## Arabidopsis thaliana At1g78830 (EP1-like glycoprotein 2) [Q9ZVA2]

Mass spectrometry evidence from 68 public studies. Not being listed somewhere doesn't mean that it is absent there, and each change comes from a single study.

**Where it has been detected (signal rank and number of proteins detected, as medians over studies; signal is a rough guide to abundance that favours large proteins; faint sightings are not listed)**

• leaf epidermis  rank 130 of 3700 (1 study)
• leaf epidermis (Arabidopsis thaliana with Fusarium graminearum)  rank 140 of 3600 (1 study)
• whole plant  rank 170 of 4600 (5 studies, 63 to 1300)
• seedling (Arabidopsis thaliana with Actinacidiphila cocklensis)  rank 330 of 2400 (1 study)
• seedling (Arabidopsis thaliana with Actinacidiphila bryophytorum)  rank 350 of 2400 (1 study)
• leaf  rank 340 of 2100 (17 studies, middle half 270 to 520)
• shoot  rank 470 of 4100 (6 studies, 81 to 1100)
• seedling  rank 530 of 3800 (18 studies, middle half 360 to 670)
• rosette  rank 430 of 2500 (5 studies, 250 to 510)
• cultured cells  rank 750 of 5100 (2 studies, 750 to 760)
• phyllosphere (Methylobacterium extorquens with Arabidopsis thaliana)  rank 610 of 2200 (1 study)
• root  rank 1800 of 4800 (7 studies, 130 to 3700)
• seed  rank 3400 of 7800 (1 study)

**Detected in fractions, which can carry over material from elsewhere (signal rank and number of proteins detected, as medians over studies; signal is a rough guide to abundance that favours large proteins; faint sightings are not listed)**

• leaf apoplast, apoplastic fluid (Arabidopsis thaliana with Albugo laibachii)  rank 7 of 2000 (1 study)
• leaf, cell wall  rank 9 of 2300 (1 study)
• leaf apoplast, apoplastic fluid (Arabidopsis thaliana with Albugo candida)  rank 20 of 2000 (1 study)
• leaf apoplast, apoplastic fluid  rank 17 of 1400 (2 studies, 12 to 22)
• leaf, plasmodesmata  rank 9 of 150 (1 study)
• rosette, apoplast  rank 24 of 820 (1 study)
• leaf nuclei, nuclear extract  rank 53 of 1600 (1 study)
• leaf, apoplastic fluid  rank 52 of 1300 (1 study)
• seedling, culture medium  rank 70 of 950 (2 studies, 25 to 110)
• shoot, thylakoids  rank 730 of 2600 (1 study)

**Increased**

• leaves of Arabidopsis thaliana plants; hypk-1 mutant vs wild type: 1.5-fold (n=3)
• roots of 21-day-old Arabidopsis thaliana Col-0 seedlings; 150 mM NaCl (24 h) vs control medium: 2.2-fold (n=3)
• roots of 11-day-old Arabidopsis thaliana seedlings; 10 mM KNO3 vs 1 mM KNO3, in Col-0 wild type: 3.2-fold (n=4)
• roots of 11-day-old Arabidopsis thaliana seedlings; 10 mM KNO3 vs 1 mM KNO3, in anac mutant: 3.8-fold (n=3)
• whole seedlings of Arabidopsis thaliana Col-0 grown 3 days in the dark; 24 h white light vs 0 h (etiolated): 2-fold (n=3)
• whole seedlings of Arabidopsis thaliana Col-0 grown 3 days in the dark; 48 h white light vs 0 h (etiolated): 2.8-fold (n=3)
• whole seedlings of Arabidopsis thaliana Col-0 grown 3 days in the dark; 72 h white light vs 0 h (etiolated): 1.9-fold (n=3)
• 3-day-old Arabidopsis thaliana seedlings; heterozygous uS10c deletion vs wild type: 1.6-fold (n=3)
• seedlings of Arabidopsis thaliana Col-0; 150 mM NaCl for 2 days vs untreated, in Col-0: 2.9-fold (n=3)
• culture medium of Arabidopsis thaliana seedlings co-cultivated with Trichoderma harzianum CBS 226.95 in liquid PNM medium; 100 mM NaCl vs no added NaCl: 9.6-fold (n=3)
• Arabidopsis thaliana cell suspension cultures; light-grown vs dark-grown: quantified only in light (n=4)
• Arabidopsis thaliana plants; carbon starvation vs control with carbon, in atg5 knockout: 1.6-fold (n=4)
• Arabidopsis thaliana plants; carbon starvation vs control with carbon, in atg8 nine-gene mutant: 2.1-fold (n=4)

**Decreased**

• Arabidopsis thaliana suspension cell cultures; phosphate vs phosphate-starved: 10-fold (n=4)
• Arabidopsis thaliana suspension cell cultures; phosphite vs phosphate-starved: 12-fold (n=4)
• roots of Arabidopsis thaliana seedlings; G. diazotrophicus PAL5 volatiles (21 days) vs no volatiles: 2.3-fold (n=3)
• roots of 15-day-old Arabidopsis thaliana seedlings; ctu2 mutant vs wild type: 1.6-fold (n=6)
• seeds of Arabidopsis thaliana accession Cvi-0; imbibed (48 h) vs after-ripened seeds, monosomal fraction: 2.8-fold (n=3)
• Arabidopsis thaliana Col-0 plants; nitrogen starvation vs control with nitrogen: 4.7-fold (n=4)
• Arabidopsis thaliana plants; nitrogen starvation vs control with nitrogen, in atg5 knockout: 7-fold (n=4)
• Arabidopsis thaliana plants; nitrogen starvation vs control with nitrogen, in atg7 knockout: 6.3-fold (n=4)
• Arabidopsis thaliana plants; nitrogen starvation vs control with nitrogen, in atg8 nine-gene mutant: 6.2-fold (n=4)

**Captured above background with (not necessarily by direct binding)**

• AtGRP7 RNA-bait pull-downs from nuclear protein extract of Arabidopsis thaliana seedlings vs empty-bead pull-downs from nuclear protein extract of Arabidopsis thaliana seedlings; AtGRP7 RNA bait pull-down vs empty beads: 2-fold (n=4)